Title: metG Methionine--tRNA ligase, Staphylococcus aureus

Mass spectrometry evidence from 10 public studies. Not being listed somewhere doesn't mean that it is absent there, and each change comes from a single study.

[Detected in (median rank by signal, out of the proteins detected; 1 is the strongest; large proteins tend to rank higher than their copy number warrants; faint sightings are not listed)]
* cultured cells	#220 of 1400 (10 studies, middle half 160 to 260)

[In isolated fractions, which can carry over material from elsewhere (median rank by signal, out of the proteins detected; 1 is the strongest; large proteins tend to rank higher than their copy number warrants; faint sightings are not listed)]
* cultured cells, culture medium	#150 of 800 (1 study)
* cultured cells, cell surface	#200 of 750 (1 study)

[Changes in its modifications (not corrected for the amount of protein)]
* S524 phosphorylation (Q2G1R9): Staphylococcus aureus NCTC 8325 cells; acidic pH 5.5 vs pH 7.4, wild type: 1.8× higher (n=4)